== Cytidine and dCMP deaminase domain-containing protein 1 (Cdadc1), Mus musculus ==

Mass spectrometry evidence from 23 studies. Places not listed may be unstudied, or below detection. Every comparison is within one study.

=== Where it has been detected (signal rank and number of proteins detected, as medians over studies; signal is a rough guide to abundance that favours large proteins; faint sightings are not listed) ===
- gonadal adipose tissue: no. 1500 of 6400 (1 study)
- subcutaneous white adipose tissue: no. 1700 of 6100 (1 study)
- cortical GFP-negative cells: no. 1700 of 4700 (1 study)
- AML cells: no. 2300 of 5600 (1 study)
- brain: no. 4700 of 11000 (1 study)
- retina: no. 4000 of 7500 (2 studies, 3400 to 4600)
- kidney tubules: no. 4500 of 6600 (1 study)
- liver: no. 4900 of 7600 (10 studies, middle half 3500 to 5200)
- glomeruli: no. 5700 of 9700 (1 study)
- kidney: no. 5600 of 9200 (2 studies, 5300 to 5900)
- hippocampus: no. 5900 of 8400 (1 study)

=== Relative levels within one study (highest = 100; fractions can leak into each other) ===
- brain 100, liver 85, kidney 52
- skeletal muscle 100, gonadal adipose tissue 93, subcutaneous white adipose tissue 80

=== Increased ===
- mouse MH22a hepatoma cells | tirapazamine-resistant subline (kept in 5 µM tirapazamine) vs parental line | 1.4-fold (n=3)
- sorted male germ cells from mouse testis | zygotene vs leptotene spermatocytes | 2.4-fold (n=3)

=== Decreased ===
- splenic follicular B cells from mice, sorted and activated in culture with anti-IgM and IL-4 for 24 h | Myc knockout vs control | 1.9-fold (n=3)

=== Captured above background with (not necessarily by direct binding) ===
- anti-DDX41 or IgG immunoprecipitates from mouse retina | anti-DDX41 pull-down from wild-type vs IgG control pull-down | 9-fold (n=4)

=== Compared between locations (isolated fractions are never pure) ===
- Mus musculus | kidney vs brain | 2-fold lower (n=2)